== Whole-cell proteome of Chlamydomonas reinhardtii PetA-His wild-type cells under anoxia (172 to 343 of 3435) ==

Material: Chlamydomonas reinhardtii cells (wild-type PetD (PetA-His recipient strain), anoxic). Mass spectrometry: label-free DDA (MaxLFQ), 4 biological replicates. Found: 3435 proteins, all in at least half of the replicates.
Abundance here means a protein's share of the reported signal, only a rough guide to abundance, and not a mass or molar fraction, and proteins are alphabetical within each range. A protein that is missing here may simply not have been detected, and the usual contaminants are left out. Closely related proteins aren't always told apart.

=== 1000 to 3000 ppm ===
ATPF2 (ATP synthase subunit b', chloroplastic); CHLRE_01g013700v5 (VDAC1 Voltage-dependent anion-selective channel protein aka Cre01.g013700_4532.1 aka Cre01.g013700.t1.2); CHLRE_02g077800v5 (FAP310 Flagellar Associated Protein 310 aka Cre02.g077800_4532.1); CHLRE_02g081050v5 (FAP24 Flagellar Associated Protein 24 aka Cre02.g081050_4532.1); CHLRE_02g119550v5 (NIP1 NaCl-inducible protein); CHLRE_02g143307v5 (CLPC1 ClpC chaperone, Hsp100 family aka Cre02.g143307_4532.2); CHLRE_03g149100v5 (CIS2 Citrate synthase, glyoxysomal/microbody form); CHLRE_03g182150v5 (TPM domain-containing protein); CHLRE_06g306300v5 (CHLI1 Magnesium chelatase subunit I, isoform 1 aka Cre06.g306300_4532.1); CHLRE_07g344400v5 (__unknown protein__ aka Cre07.g344400_4532.1); CHLRE_07g357850v5 (RPL22 Cytosolic 80S ribosomal protein L22 aka Cre07.g357850_4532.1).
CHLRE_09g389689v5 (ASD1 Aspartate semialdehyde dehydrogenase aka Cre09.g389689_4532.1); CHLRE_09g394436v5 (H(+)-exporting diphosphatase); CHLRE_09g416050v5 (AGS1 Argininosuccinate synthase aka Cre09.g416050_4532.1); CHLRE_12g497300v5 (CAS1 Rhodanese-like Ca-sensing receptor aka Cre12.g497300_4532.1 aka Cre12.g497300.t1.2); CHLRE_13g573351v5 (__unknown protein__ aka Cre13.g573351_4532.1); CHLRE_13g577100v5 (ACP2 Acyl-carrier protein 2 aka Cre13.g577100_4532.1 aka Cre13.g577100_4532.2); CHLRE_14g612450v5 (PRPL15 Chloroplast ribosomal protein L15 aka Cre14.g612450_4532.1); CHLRE_14g630847v5 (TAL2 Putative transaldolase, plastid form aka Cre14.g630847_4532.2); CHLRE_16g675550v5 (FKB16-2 Peptidyl-prolyl cis-trans isomerase, FKBP-type aka FKB16B aka Cre16.g675550_4532.1); Cre01.g049500.t1.2 (COX2B Mitochondrial cytochrome c oxidase subunit II, protein IIb of split subunit aka Cre01.g049500_4532.1); CreCp.g802294_4532.1 (psbH photosystem II reaction center protein H).
CYC1 (Cytochrome c).

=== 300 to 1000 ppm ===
CHLRE_01g004300v5 (ASN1 Asparagine synthase aka Cre01.g004300_4532.1); CHLRE_01g004500v5 (LEU1 Isopropylmalate dehydratase, large subunit aka LEU1L aka Cre01.g004500_4532.1); CHLRE_01g016514v5 (Dihydrolipoyl dehydrogenase); CHLRE_01g039300v5 (RB47 Polyadenylate-binding protein RB47 aka Cre01.g039300_4532.1); CHLRE_01g040000v5 (RPL26 Cytosolic 80S ribosomal protein L26 aka Cre01.g040000_4532.1); CHLRE_01g045550v5 (APE2 solute carrier family 35 protein aka TPT3 aka Cre01.g045550_4532.1); CHLRE_01g050950v5 (__unknown protein__); CHLRE_02g076250v5 (EFG1 Chloroplast elongation factor G aka Cre02.g076250_4532.1); CHLRE_02g076350v5 (ATPVB Vacuolar ATP synthase subunit B aka ATPVB1 aka Cre02.g076350_4532.1); CHLRE_02g077300v5 (NOP1 Nucleolar protein, Component of C/D snoRNPs aka Cre02.g077300_4532.1); CHLRE_02g077750v5 (FAP211 Flagellar Associated Protein 211 aka Cre02.g077750_4532.2); CHLRE_02g079800v5 (ASA6 Mitochondrial F1F0 ATP synthase associated protein 6); CHLRE_02g081250v5 (__unknown protein__ aka Cre02.g081250_4532.3); CHLRE_02g083950v5 (PSRP3 Plastid-specific ribosomal protein 3 aka Cre02.g083950_4532.1); CHLRE_02g088900v5 (PRPL1 Chloroplast ribosomal protein L1); CHLRE_02g091050v5 (ALAD Delta-aminolevulinic acid dehydratase aka ALAD1 aka Cre02.g091050_4532.1); CHLRE_02g091100v5 (RPL15 Cytosolic 80S ribosomal protein L15); CHLRE_02g097400v5 (EIF5A Eukaryotic initiation factor, eIF-5A aka Cre02.g097400_4532.1); CHLRE_02g106600v5 (RPS19 Cytosolic 80S ribosomal protein S19 aka Cre02.g106600_4532.1 aka Cre02.g106600_4532.3 aka Cre02.g106600_4532.2 aka Cre02.g106600_4532.4); CHLRE_02g113200v5 (GLN1 Glutamine synthetase); CHLRE_02g118950v5 (PRPS17 Chloroplast ribosomal protein S17 aka Cre02.g118950_4532.1).
CHLRE_02g142687v5 (FAP332 Flagellar Associated Protein 332 aka Cre02.g142687_4532.1 aka Cre02.g142687.t1.1 aka Cre12.g486250.t1.2 aka Cre12.g486250_4532.1); CHLRE_02g143250v5 (IDH2 Isocitrate dehydrogenase, NAD-dependent); CHLRE_03g146187v5 (__unknown protein__ aka ARGC1 aka Cre03.g146187_4532.1); CHLRE_03g157700v5 (COX5C Mitochondrial cytochrome c oxidase 11 kD subunit aka Cre03.g157700_4532.1); CHLRE_03g158900v5 (DLA2 dihydrolipoamide acetyltransferase, possibly plastidic aka Cre03.g158900_4532.1); CHLRE_03g187450v5 (RPI1 Ribose-5-phosphate isomerase aka Cre03.g187450_4532.1); CHLRE_03g189800v5 (CYN38 Peptidyl-prolyl cis-trans isomerase, cyclophilin-type aka Cre03.g189800_4532.1); CHLRE_03g191050v5 (RAN1 Ran-like small GTPase aka Cre03.g191050_4532.1); CHLRE_03g193800v5 (TSN1 Aspartyl-tRNA synthetase); CHLRE_03g206600v5 (AAD1 Acetohydroxyacid dehydratase aka Cre03.g206600_4532.1); CHLRE_03g213537v5 (__unknown protein__ aka EGD1 aka Cre03.g213537_4532.1); CHLRE_04g214503v5 (__unknown protein__ aka Cre04.g214503_4532.1 aka Cre04.g214503.t2.1 aka Cre04.g214503_4532.2 aka Cre04.g214503_4532.3); CHLRE_04g222700v5 (Elongation Factor 3 and ABC transporter aka EF3 aka Cre04.g222700_4532.1); CHLRE_04g231222v5 (CPN60A Chaperonin 60A); CHLRE_05g233800v5 (TSG1 Glycyl-tRNA synthetase aka Cre05.g233800_4532.1 aka Cre05.g233800_4532.2); CHLRE_05g234637v5 (__unknown protein__ aka Cre05.g234637_4532.1); CHLRE_05g237450v5 (PSRP1 Plastid-specific ribosomal protein 1 aka Cre05.g237450_4532.2); CHLRE_05g241950v5 (VDAC2 Voltage-dependent anion-selective channel protein aka Cre05.g241950_4532.1); CHLRE_06g256250v5 (TEF14 Thylakoid lumenal protein aka Cre06.g256250_4532.1); CHLRE_06g259850v5 (PRPL29 Putative chloroplast ribosomal protein L29 aka Cre06.g259850_4532.1); CHLRE_06g262700v5 (QCR7 Ubiquinol:cytochrome c oxidoreductase 14 kDa subunit, mitochondrial aka Cre06.g262700_4532.1).
CHLRE_06g264200v5 (Succinate dehydrogenase [ubiquinone] iron-sulfur subunit, mitochondrial); CHLRE_06g264350v5 (PRPL13 Chloroplast ribosomal protein L13 aka Cre06.g264350_4532.1); CHLRE_06g265800v5 (PRPL28 Chloroplast ribosomal protein L28, imported to chloroplast aka Cre06.g265800_4532.1); CHLRE_06g269050v5 (TIC62 possible chloroplast protein translocon component Tic62 aka Cre06.g269050_4532.1); CHLRE_06g275100v5 (Nucleolin aka Cre06.g275100_4532.1); CHLRE_06g278135v5 (RPL21 Cytosolic 80S ribosomal protein L21 aka Cre06.g278135_4532.12 aka Cre06.g278135_4532.5); CHLRE_06g278148v5 (__unknown protein__); CHLRE_06g278185v5 (UGD2 UDP-glucose dehydrogenase aka Cre06.g278185_4532.1); CHLRE_06g289550v5 (RPL32 Cytosolic 80S ribosomal protein L32 aka Cre06.g289550_4532.1 aka Cre06.g289550_4532.2); CHLRE_06g299650v5 (CLPR6 inactive subunit of chloroplast ClpP complex aka Cre06.g299650_4532.1 aka Cre06.g299650_4532.2); CHLRE_06g300700v5 (Flavin reductase aka Cre06.g300700_4532.1); CHLRE_06g304350v5 (COX12 Mitochondrial cytochrome c oxidase subunit aka Cre06.g304350_4532.1 aka Cre06.g304350_4532.2); CHLRE_06g308500v5 (CMP2 Carbamoyl phosphate synthase, small subunit aka Cre06.g308500_4532.1); CHLRE_07g325746v5 (RPL38 Ribosomal protein L38 aka Cre07.g325746_4532.1); CHLRE_07g331550v5 (PST1 Phosphoserine aminotransferase); CHLRE_07g338050v5 (ASA3 Mitochondrial F1F0 ATP synthase associated protein 3 aka Cre07.g338050_4532.1); CHLRE_07g338451v5 (FBP1 Fructose-1%252C6-bisphosphatase Type II); CHLRE_07g339150v5 (Uncharacterized protein); CHLRE_07g340200v5 (PGRL1 Proton-gradient related-like aka Cre07.g340200_4532.1); CHLRE_07g340350v5 (ASA1 Mitochondrial F1F0 ATP synthase associated protein 1 aka Cre07.g340350_4532.1 aka Cre07.g340350_4532.2); CHLRE_07g350500v5 (TSV1 Valyl-tRNA synthetase).
CHLRE_08g358526v5 (AAA1 Plastidic ADP/ATP translocase aka Cre08.g358526_4532.1); CHLRE_08g358556v5 (RPS29 Cytosolic 80S ribosomal protein S29 aka Cre08.g358556_4532.1 aka Cre08.g358556.t2.1); CHLRE_08g358562v5 (CPN20 Chaperonin 20 aka Cre08.g358562_4532.1); CHLRE_08g358580v5 (CMP1 Carbamoyl phosphate synthase, large subunit aka Cre08.g358580_4532.1 aka Cre08.g358580_4532.2); CHLRE_08g359350v5 (CARB1 Biotin carboxylase aka BC1 aka Cre08.g359350_4532.1); CHLRE_08g361850v5 (__unknown protein__ aka Cre08.g361850_4532.1); CHLRE_09g386750v5 (HSP90A Heat shock protein 90A aka Cre09.g386750_4532.1 aka Cre09.g386750_4532.2); CHLRE_09g387726v5 (AST1 Aspartate aminotransferase aka Cre09.g387726_4532.1 aka Cre09.g387726_4532.2); CHLRE_09g393358v5 (__unknown protein__ aka VIG1 aka Cre09.g393358_4532.1); CHLRE_09g396100v5 (PHC15 Pherophorin-chlamydomonas homolog 15); CHLRE_09g407700v5 (CEP1 Cysteine endopeptidase aka Cre09.g407700_4532.1); CHLRE_09g410250v5 (__unknown protein__ aka Cre09.g410250_4532.1); CHLRE_09g415550v5 (ASA2 Mitochondrial F1F0 ATP synthase associated protein 2 aka Cre09.g415550_4532.1); CHLRE_09g416150v5 (ASA7 Mitochondrial F1F0 ATP synthase associated protein 7 aka Cre09.g416150_4532.3); CHLRE_09g416350v5 (Nucleosome assembly protein aka Cre09.g416350_4532.1); CHLRE_09g417150v5 (CAT1 Mono-functional catalase aka Cre09.g417150_4532.1); CHLRE_10g430000v5 (__unknown protein__ aka Cre10.g430000_4532.1); CHLRE_10g434750v5 (AAI1 Acetohydroxy acid isomeroreductase aka Cre10.g434750_4532.1); CHLRE_10g451900v5 (THS1 Threonine synthase aka Cre10.g451900_4532.1 aka Cre10.g451900_4532.2 aka Cre10.g451900_4532.3 aka Cre10.g451900_4532.4); CHLRE_10g459250v5 (RPL35A Cytosolic 80S ribosomal protein L35a aka Cre10.g459250_4532.1); CHLRE_10g461050v5 (H(+)-transporting two-sector ATPase).
CHLRE_11g467723v5 (KAS1 3-ketoacyl-CoA-synthase component of plastidic multimeric fatty acid synthase aka Cre11.g467723_4532.1 aka Cre11.g467723.t2.1); CHLRE_11g468550v5 (ATPVG Vacuolar ATP synthase subunit G aka ATPVG1 aka Cre11.g468550_4532.1); CHLRE_12g483950v5 (MDY4 Malate dehydrogenase 4); CHLRE_12g494450v5 (PRPS16 Chloroplast ribosomal protein S16 aka Cre12.g494450_4532.1); CHLRE_12g494750v5 (PRPS20 Chloroplast ribosomal protein S2 aka Cre12.g494750_4532.1); CHLRE_12g494850v5 (ADK3 Adenylate kinase aka Cre12.g494850_4532.1); CHLRE_12g495951v5 (CYN20-3 Cyclophilin aka CYN20C aka Cre12.g495951_4532.2 aka Cre12.g495951.t2.1); CHLRE_12g504550v5 (HTB15 Histone H2B aka Cre12.g504550_4532.1); CHLRE_12g509750v5 (MPPA2 Mitochondrial processing peptidase alpha subunit and Complex III Core II subunit aka QCR2 aka Cre12.g509750_4532.1 aka Cre12.g509750_4532.2); CHLRE_12g510400v5 (CPLD30 Conserved in the Plant Lineage and Diatoms aka Cre12.g510400_4532.1); CHLRE_12g510650v5 (FBP2 Fructose-1,6-bisphosphatase); CHLRE_12g514500v5 (RPS11 Cytosolic 80S ribosomal protein S11 aka Cre12.g514500_4532.1); CHLRE_12g517150v5 (MET16 Adenylylphosphosulfate reductase aka APSR1 aka Cre12.g517150_4532.1); CHLRE_12g522350v5 (TSW1 Trryptophanyl-tRNA synthetase aka Cre12.g522350_4532.1 aka Cre12.g522350_4532.3); CHLRE_12g523850v5 (QCR1 Mitochondrial processing peptidase beta subunit and Complex III Core I subunit aka Cre12.g523850_4532.1); CHLRE_12g530300v5 (FKB16-3 peptidyl-prolyl cis-trans isomerase, FKBP-type aka FKB16C aka Cre12.g530300_4532.1); CHLRE_12g534800v5 (GCSP Glycine cleavage system, P protein aka GCSP1 aka Cre12.g534800_4532.1); CHLRE_12g556050v5 (PRPL9 Chloroplast ribosomal protein L9); CHLRE_12g557600v5 (ADK4 Adenylate kinase aka Cre12.g557600_4532.1); CHLRE_13g567600v5 (COX4 Mitochondrial cytochrome c oxidase subunit Vb, 13 kD aka Cre13.g567600_4532.1); CHLRE_13g581600v5 (ASA4 Mitochondrial F1F0 ATP synthase associated protein 4 aka Cre13.g581600_4532.1).
CHLRE_13g586300v5 (FKBP12 Peptidyl-prolyl cis-trans isomerase, FKBP-type, Flagellar Associated aka FKB12 aka Cre13.g586300_4532.1); CHLRE_14g612633v5 (PHC58 Pherophorin-chlamydomonas homolog 58); CHLRE_14g619133v5 (__unknown protein__ aka SDH1 aka Cre14.g619133_4532.1); CHLRE_14g621450v5 (RPL5 Cytosolic 80S ribosomal protein L5 aka Cre14.g621450_4532.1); CHLRE_15g635600v5 (FAP357 Flagellar Asociated Protein 357 aka EGD2 aka Cre15.g635600_4532.1 aka Cre15.g635600_4532.3); CHLRE_15g635850v5 (ATP3 Mitochondrial F1F0 ATP synthase, gamma subunit); CHLRE_16g661050v5 (RPL34 Cytosolic 80S ribosomal protein L34 aka Cre16.g661050_4532.1); CHLRE_16g675650v5 (ALD8 Aldehyde dehydrogenase aka ALDH6 aka Cre16.g675650_4532.1); CHLRE_17g702950v5 (GPR1/FUN34/YaaH family membrane protein aka GFY5 aka Cre17.g702950_4532.1 aka Cre17.g702950_4532.2); CHLRE_17g713200v5 (OMT2 Oxoglutarate:malate antiporter aka Cre17.g713200_4532.1 aka Cre17.g713200_4532.2); CHLRE_17g719000v5 (UAP56 Exon junction complex component, UAP56 DEAD/DEAH box helicase homolog aka Cre17.g719000_4532.1); CHLRE_17g720050v5 (FTSH2 membrane AAA-metalloprotease, chloroplast); CHLRE_17g721300v5 (ASA5 Mitochondrial F1F0 ATP synthase associated protein 5 aka Cre17.g721300_4532.1 aka Cre17.g721300_4532.2 aka Cre17.g721300_4532.3); CHLRE_17g734200v5 (DPA1 LL-diaminopimelate aminotransferase, putative); CHLRE_17g734500v5 (ATPVE Vacuolar ATP synthase subunit E aka ATPVE1 aka Cre17.g734500_4532.1); CHLRE_18g749847v5 (DLD1 Dihydrolipoyl dehydrogenase aka Cre18.g749847_4532.1 aka Cre18.g749847.t2.1); CHLRE_18g750047v5 (FMG1 Flagella Membrane Glycoprotein 1A aka FMG1A aka Cre18.g750047_4532.1); CHLRE_48g761197v5 (__unknown protein__ aka PRPL3 aka Cre48.g761197_4532.1); Cre01.g029300.t1.2 (TPIC1 Triose phosphate isomerase aka Cre01.g029300_4532.1); Cre06.g252650.t1.2 (LEU1S Isopropylmalate dehydratase, small subunit); Cre07.g336950.t1.1 (PHO2 Starch phosphorylase aka PHOA2 aka Cre07.g336950_4532.1).
Cre09.g410700.t1.2 (MDY5 NADP-Malate Dehydrogenase aka MDH5 aka Cre09.g410700_4532.1 aka Cre09.g410700_4532.2 aka Cre09.g410700_4532.3); Cre12.g483700.t1.2 (RB38 Chloroplast-targeted RNA-binding protein aka Cre12.g483700.t2.1); Cre13.g565800.t1.2 (UPT1 UDP-Arabinosyl mutase. . aka Cre13.g565800_4532.1); Cre16.g691850.t1.2 (COX90 Mitochondrial cytochrome c oxidase subunit aka Cre16.g691850_4532.1 aka Cre16.g691850_4532.2); CreCp.g802264_4532.1 (petD cytochrome b6/f complex subunit 4); CreCp.g802270_4532.1 (petB cytochrome b6); CreCp.g802274_4532.1 (rpl2 50S ribosomal protein L2); CreCp.g802277_4532.1 (rpl14 50S ribosomal protein L14); CreCp.g802287_4532.1 (atpE ATP synthase epsilon chain); CreCp.g802303_4532.1 (rps9 30S ribosomal protein S9); CreCp.g802307_4532.1 (psbF photosystem II reaction center subunit VI); CreCp.g802310_4532.1 (rps3 30S ribosomal protein S3); CreCp.g802325_4532.1 (rps12 30S ribosomal protein S12); P04352 (Calmodulin); P05434 (Caltractin); P53498 (Actin); PETs (Polyprotein of EF-Ts, chloroplastic); PORA (Protochlorophyllide reductase, chloroplastic); ppa1 (Soluble inorganic pyrophosphatase 1, chloroplastic); ppa2 (Soluble inorganic pyrophosphatase 2); PURA (Adenylosuccinate synthetase, chloroplastic).
Q9STD3 (Calreticulin); TRXH (Thioredoxin H-type).